Title: At3g16760 – At3g16760, Arabidopsis thaliana

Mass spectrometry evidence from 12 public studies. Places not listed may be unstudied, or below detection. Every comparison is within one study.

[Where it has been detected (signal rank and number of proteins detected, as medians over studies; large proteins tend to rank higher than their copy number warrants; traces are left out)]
- seedling; #1900 of 6100 (4 studies, 1200 to 3600)
- whole plant; #2600 of 7700 (2 studies, 2500 to 2700)
- root; #3700 of 7800 (2 studies, 2900 to 4600)
- seed; #5300 of 7800 (1 study)

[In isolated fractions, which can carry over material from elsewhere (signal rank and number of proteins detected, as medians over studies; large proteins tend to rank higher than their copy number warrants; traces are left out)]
- cultured cells, clathrin-coated vesicles; #23 of 3400 (1 study)

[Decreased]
- carbon starvation vs control with carbon, in atg7 knockout, in Arabidopsis thaliana plants: quantified only in atg7 control (n=4)
- carbon starvation vs control with carbon, in atg8 nine-gene mutant, in Arabidopsis thaliana plants: 4.2-fold (n=4)

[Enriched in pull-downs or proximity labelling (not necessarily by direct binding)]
- MKK1-TurboID pull-down vs TurboID alone, in streptavidin-enriched biotinylated proteins from aerial parts of estradiol-induced transgenic Arabidopsis thaliana plants: quantified only in MKK1-TurboID (n=3)
- MKK2-TurboID pull-down vs TurboID alone, in streptavidin-enriched biotinylated proteins from aerial parts of estradiol-induced transgenic Arabidopsis thaliana plants: quantified only in MKK2-TurboID (n=3)
- BIN2-YFP-TurboID vs YFP-YFP-TurboID proximity labeling, in transgenic Arabidopsis thaliana seedlings expressing TurboID fusions, grown 16 days on 14N or 15N medium: 8.5-fold (n=2)